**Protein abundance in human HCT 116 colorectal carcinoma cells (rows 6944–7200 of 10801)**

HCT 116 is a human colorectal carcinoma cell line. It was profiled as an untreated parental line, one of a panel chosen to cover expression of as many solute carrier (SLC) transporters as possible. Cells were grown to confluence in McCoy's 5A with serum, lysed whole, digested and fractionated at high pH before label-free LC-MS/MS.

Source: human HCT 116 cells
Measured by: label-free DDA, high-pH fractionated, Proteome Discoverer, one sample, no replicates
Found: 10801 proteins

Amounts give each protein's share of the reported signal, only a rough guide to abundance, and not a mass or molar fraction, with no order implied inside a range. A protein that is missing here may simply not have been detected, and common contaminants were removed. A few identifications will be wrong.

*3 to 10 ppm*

| gene | description |
| --- | --- |
| ADAT2 | tRNA-specific adenosine deaminase 2 |
| ADH6 | Alcohol dehydrogenase 6 |
| ADPRH | ADP-ribosylhydrolase ARH1 |
| AMOTL1 | Angiomotin-like protein 1 |
| ANAPC10 | Anaphase-promoting complex subunit 10 |
| ANKRD46 | Ankyrin repeat domain-containing protein 46 |
| AP1AR | AP-1 complex-associated regulatory protein |
| AP3S2 | AP-3 complex subunit sigma-2 |
| APPBP2 | Amyloid protein-binding protein 2 |
| ARG2 | Arginase-2, mitochondrial |
| ARHGDIB | Rho GDP-dissociation inhibitor 2 |
| ARHGEF39 | Rho guanine nucleotide exchange factor 39 |
| ARID3B | AT-rich interactive domain-containing protein 3B |
| ASAP3 | Arf-GAP with SH3 domain, ANK repeat and PH domain-containing protein 3 |
| ASTE1 | Single-strand DNA endonuclease ASTE1 |
| ATAD2B | ATPase family AAA domain-containing protein 2B |
| ATF6 | Cyclic AMP-dependent transcription factor ATF-6 alpha |
| ATG4C | Cysteine protease ATG4C |
| ATOX1 | Copper transport protein ATOX1 |
| ATXN7L3 | Ataxin-7-like protein 3 |
| B3GNTL1 | Queuosine-tRNA galactosyltransferase |
| BAG4 | BAG family molecular chaperone regulator 4 |
| BICC1 | Protein bicaudal C homolog 1 |
| BLZF1 | Golgin-45 |
| BTBD10 | BTB/POZ domain-containing protein 10 |
| BTG3 | Protein BTG3 |
| BTRC | F-box/WD repeat-containing protein 1A |
| C11orf98 | Uncharacterized protein C11orf98 |
| C15orf40 | UPF0235 protein C15orf40 |
| C2CD3 | C2 domain-containing protein 3 |
| CAND2 | Cullin-associated NEDD8-dissociated protein 2 |
| CD58 | Lymphocyte function-associated antigen 3 |
| CDC42SE1 | CDC42 small effector protein 1 |
| CDC42SE2 | CDC42 small effector protein 2 |
| CDK10 | Cyclin-dependent kinase 10 |
| CDS2 | Phosphatidate cytidylyltransferase 2 |
| CENPI | Centromere protein I |
| CENPO | Centromere protein O |
| CENPQ | Centromere protein Q |
| CEP120 | Centrosomal protein of 120 kDa |
| CFAP418 | Cilia- and flagella-associated protein 418 |
| COL2A1 | Collagen alpha-1(II) chain |
| COMMD1 | COMM domain-containing protein 1 |
| COMMD6 | COMM domain-containing protein 6 |
| CORO1A | Coronin-1A |
| CPM | Carboxypeptidase M |
| CPTP | Ceramide-1-phosphate transfer protein |
| CRABP1 | Cellular retinoic acid-binding protein 1 |
| CRIM1 | Cysteine-rich motor neuron 1 protein |
| CRIPT | Cysteine-rich PDZ-binding protein |
| CTNND2 | Catenin delta-2 |
| CYP27A1 | Sterol 26-hydroxylase, mitochondrial |
| D2HGDH | D-2-hydroxyglutarate dehydrogenase, mitochondrial |
| DENND1A | DENN domain-containing protein 1A |
| DGKH | Diacylglycerol kinase eta |
| DGKQ | Diacylglycerol kinase theta |
| DHDDS | Dehydrodolichyl diphosphate synthase complex subunit DHDDS |
| DMAC2L | ATP synthase subunit s, mitochondrial |
| DNAJC5 | DnaJ homolog subfamily C member 5 |
| DNM3 | Dynamin-3 |
| DONSON | Protein downstream neighbor of Son |
| DYM | Dymeclin |
| EDEM2 | ER degradation-enhancing alpha-mannosidase-like protein 2 |
| EFNB1 | Ephrin-B1 |
| EHF | ETS homologous factor |
| EPHA5 | Ephrin type-A receptor 5 |
| ERBB3 | Receptor tyrosine-protein kinase erbB-3 |
| ERN1 | Serine/threonine-protein kinase/endoribonuclease IRE1 |
| ERO1B | ERO1-like protein beta |
| ERVMER34-1 | Endogenous retroviral envelope protein HEMO |
| ESCO1 | N-acetyltransferase ESCO1 |
| ETV4 | ETS translocation variant 4 |
| ETV6 | Transcription factor ETV6 |
| EXTL2 | Exostosin-like 2 |
| FAM110A | Protein FAM110A |
| FAM193A | Protein FAM193A |
| FAM210A | Protein FAM210A |
| FBLIM1 | Filamin-binding LIM protein 1 |
| FBRS | Probable fibrosin-1 |
| FCHO1 | F-BAR domain only protein 1 |
| FCHSD1 | F-BAR and double SH3 domains protein 1 |
| FGD3 | FYVE, RhoGEF and PH domain-containing protein 3 |
| FGD6 | FYVE, RhoGEF and PH domain-containing protein 6 |
| FHIP2B | FHF complex subunit HOOK-interacting protein 2B |
| FOSL2 | Fos-related antigen 2 |
| FUNDC2 | FUN14 domain-containing protein 2 |
| FYN | Tyrosine-protein kinase Fyn |
| GALK2 | N-acetylgalactosamine kinase |
| GAS2L3 | GAS2-like protein 3 |
| GATAD1 | GATA zinc finger domain-containing protein 1 |
| GLCE | D-glucuronyl C5-epimerase |
| GLT8D2 | Glycosyltransferase 8 domain-containing protein 2 |
| GOLT1B | Vesicle transport protein GOT1B |
| GPC4 | Glypican-4 |
| HMGN5 | High mobility group nucleosome-binding domain-containing protein 5 |
| HSD11B2 | 11-beta-hydroxysteroid dehydrogenase type 2 |
| HSF2 | Heat shock factor protein 2 |
| IFT88 | Intraflagellar transport protein 88 homolog |
| ILRUN | Protein ILRUN |
| INA | Alpha-internexin |
| INO80E | INO80 complex subunit E |
| IRF6 | Interferon regulatory factor 6 |
| ITGA7 | Integrin alpha-7 |
| ITPRIP | Inositol 1,4,5-trisphosphate receptor-interacting protein |
| KAT5 | Histone acetyltransferase KAT5 |
| KCTD15 | BTB/POZ domain-containing protein KCTD15 |
| KLHL36 | Kelch-like protein 36 |
| KMT2C | Histone-lysine N-methyltransferase 2C |
| KRTCAP3 | Keratinocyte-associated protein 3 |
| KXD1 | KxDL motif-containing protein 1 |
| LIPA | Lysosomal acid lipase/cholesteryl ester hydrolase |
| LMBR1 | Limb region 1 protein homolog |
| MCM9 | DNA helicase MCM9 |
| MCUR1 | Mitochondrial calcium uniporter regulator 1 |
| MED31 | Mediator of RNA polymerase II transcription subunit 31 |
| MGAM | Maltase-glucoamylase |
| MTBP | Mdm2-binding protein |
| MTRF1 | Peptide chain release factor 1, mitochondrial |
| N4BP2 | NEDD4-binding protein 2 |
| N4BP2L2 | NEDD4-binding protein 2-like 2 |
| NANP | N-acylneuraminate-9-phosphatase |
| NBEA | Neurobeachin |
| NCOA1 | Nuclear receptor coactivator 1 |
| NCOA6 | Nuclear receptor coactivator 6 |
| NDUFB2 | NADH dehydrogenase [ubiquinone] 1 beta subcomplex subunit 2, mitochondrial |
| NEBL | Nebulette |
| NEK3 | Serine/threonine-protein kinase Nek3 |
| NHS | Actin remodeling regulator NHS |
| NME4 | Nucleoside diphosphate kinase, mitochondrial |
| NOMO2 | BOS complex subunit NOMO2 |
| NPEPL1 | Probable aminopeptidase NPEPL1 |
| NPTX1 | Neuronal pentraxin-1 |
| NRM | Nurim |
| NTAN1 | Protein N-terminal asparagine amidohydrolase |
| NUDT14 | Uridine diphosphate glucose pyrophosphatase NUDT14 |
| OTUD3 | OTU domain-containing protein 3 |
| PABIR1 | PPP2R1A-PPP2R2A-interacting phosphatase regulator 1 |
| PACC1 | Proton-activated chloride channel |
| PAGR1 | PAXIP1-associated glutamate-rich protein 1 |
| PANX1 | Pannexin-1 |
| PCNX3 | Pecanex-like protein 3 |
| PDE3B | cGMP-inhibited 3',5'-cyclic phosphodiesterase 3B |
| PDK1 | [Pyruvate dehydrogenase (acetyl-transferring)] kinase isozyme 1, mitochondrial |
| PDZD2 | PDZ domain-containing protein 2 |
| PECR | Peroxisomal trans-2-enoyl-CoA reductase |
| PHF20 | PHD finger protein 20 |
| PIGA | Phosphatidylinositol N-acetylglucosaminyltransferase subunit A |
| PIP4P2 | Type 2 phosphatidylinositol 4,5-bisphosphate 4-phosphatase |
| PLCD1 | 1-phosphatidylinositol 4,5-bisphosphate phosphodiesterase delta-1 |
| PLEKHG2 | Pleckstrin homology domain-containing family G member 2 |
| PLEKHO2 | Pleckstrin homology domain-containing family O member 2 |
| PLTP | Phospholipid transfer protein |
| PNMA1 | Paraneoplastic antigen Ma1 |
| PPP1R14C | Protein phosphatase 1 regulatory subunit 14C |
| PPP1R16A | Protein phosphatase 1 regulatory subunit 16A |
| PPP2R3A | Serine/threonine-protein phosphatase 2A regulatory subunit B'' subunit alpha |
| PROSER1 | Proline and serine-rich protein 1 |
| PRR36 | Proline-rich protein 36 |
| PTPN18 | Tyrosine-protein phosphatase non-receptor type 18 |
| PTPRS | Receptor-type tyrosine-protein phosphatase S |
| PUS10 | tRNA pseudouridine synthase Pus10 |
| PWWP2A | PWWP domain-containing protein 2A |
| PYGO2 | Pygopus homolog 2 |
| RAB31 | Ras-related protein Rab-31 |
| RAB32 | Ras-related protein Rab-32 |
| RAP1GAP | Rap1 GTPase-activating protein 1 |
| RAPGEF2 | Rap guanine nucleotide exchange factor 2 |
| RASSF1 | Ras association domain-containing protein 1 |
| RASSF9 | Ras association domain-containing protein 9 |
| RBBP8 | DNA endonuclease RBBP8 |
| RBM41 | RNA-binding protein 41 |
| RBMS1 | RNA-binding motif, single-stranded-interacting protein 1 |
| REST | RE1-silencing transcription factor |
| RGL2 | Ral guanine nucleotide dissociation stimulator-like 2 |
| RIC1 | Guanine nucleotide exchange factor subunit RIC1 |
| RIN2 | Ras and Rab interactor 2 |
| RNF5 | E3 ubiquitin-protein ligase RNF5 |
| RPP14 | Ribonuclease P protein subunit p14 |
| SAMD12 | Sterile alpha motif domain-containing protein 12 |
| SAT2 | Thialysine N-epsilon-acetyltransferase |
| SCLT1 | Sodium channel and clathrin linker 1 |
| SDR39U1 | Epimerase family protein SDR39U1 |
| SEC61G | Protein transport protein Sec61 subunit gamma |
| SEMA6A | Semaphorin-6A |
| SETMAR | Histone-lysine N-methyltransferase SETMAR |
| SH2D5 | SH2 domain-containing protein 5 |
| SHARPIN | Sharpin |
| SLC25A28 | Mitoferrin-2 |
| SLC27A1 | Long-chain fatty acid transport protein 1 |
| SLC37A4 | Glucose-6-phosphate exchanger SLC37A4 |
| SLC4A11 | Solute carrier family 4 member 11 |
| SLF2 | SMC5-SMC6 complex localization factor protein 2 |
| SLFN11 | Schlafen family member 11 |
| SLX4 | Structure-specific endonuclease subunit SLX4 |
| SMPD2 | Sphingomyelin phosphodiesterase 2 |
| SNTA1 | Alpha-1-syntrophin |
| SNTB1 | Beta-1-syntrophin |
| SNX16 | Sorting nexin-16 |
| SNX25 | Sorting nexin-25 |
| SNX33 | Sorting nexin-33 |
| SOX9 | Transcription factor SOX-9 |
| SPIRE1 | Protein spire homolog 1 |
| SRCIN1 | SRC kinase signaling inhibitor 1 |
| ST7 | Suppressor of tumorigenicity 7 protein |
| STARD4 | StAR-related lipid transfer protein 4 |
| STEAP1 | STEAP1 protein |
| STING1 | Stimulator of interferon genes protein |
| STK11 | Serine/threonine-protein kinase STK11 |
| SUMO3 | Small ubiquitin-related modifier 3 |
| SVIP | Small VCP/p97-interacting protein |
| TAPT1 | Transmembrane anterior posterior transformation protein 1 homolog |
| TASP1 | Threonine aspartase 1 |
| TBC1D8 | TBC1 domain family member 8 |
| TCF7L1 | Transcription factor 7-like 1 |
| TCTN3 | Tectonic-3 |
| TEDC2 | Tubulin epsilon and delta complex protein 2 |
| TGFBI | Transforming growth factor-beta-induced protein ig-h3 |
| TGIF1 | Homeobox protein TGIF1 |
| TIFA | TRAF-interacting protein with FHA domain-containing protein A |
| TIMM17B | Mitochondrial import inner membrane translocase subunit Tim17-B |
| TINF2 | TERF1-interacting nuclear factor 2 |
| TLCD3A | TLC domain-containing protein 3A |
| TMCC1 | Transmembrane and coiled-coil domains protein 1 |
| TMEM102 | Transmembrane protein 102 |
| TMEM177 | Transmembrane protein 177 |
| TMEM219 | Insulin-like growth factor-binding protein 3 receptor |
| TMEM259 | Membralin |
| TMEM41A | Transmembrane protein 41A |
| TMEM65 | Transmembrane protein 65 |
| TMEM97 | Sigma intracellular receptor 2 |
| TNFRSF12A | Tumor necrosis factor receptor superfamily member 12A |
| TPST2 | Protein-tyrosine sulfotransferase 2 |
| TSC22D2 | TSC22 domain family protein 2 |
| TUBE1 | Tubulin epsilon chain |
| TXNDC15 | Thioredoxin domain-containing protein 15 |
| UBE3D | E3 ubiquitin-protein ligase E3D |
| UGT1A6 | UDP-glucuronosyltransferase 1A6 |
| USH1C | Harmonin |
| USP37 | Ubiquitin carboxyl-terminal hydrolase 37 |
| UVSSA | UV-stimulated scaffold protein A |
| WDFY2 | WD repeat and FYVE domain-containing protein 2 |
| YAE1 | Protein YAE1 homolog |
| YBEY | Endoribonuclease YbeY |
| YDJC | Carbohydrate deacetylase |
| ZCRB1 | Zinc finger CCHC-type and RNA-binding motif-containing protein 1 |
| ZDHHC7 | Palmitoyltransferase ZDHHC7 |
| ZFYVE27 | Protrudin |
| ZNF142 | Zinc finger protein 142 |
| ZNF16 | Zinc finger protein 16 |
| ZNF184 | Zinc finger protein 184 |
| ZNF195 | Zinc finger protein 195 |
| ZNF335 | Zinc finger protein 335 |
| ZNF639 | Zinc finger protein 639 |
| ZNF66 | Zinc finger protein 66 |
| ZNF672 | Zinc finger protein 672 |
| ZNF865 | Zinc finger protein 865 |
| ZSCAN21 | Zinc finger and SCAN domain-containing protein 21 |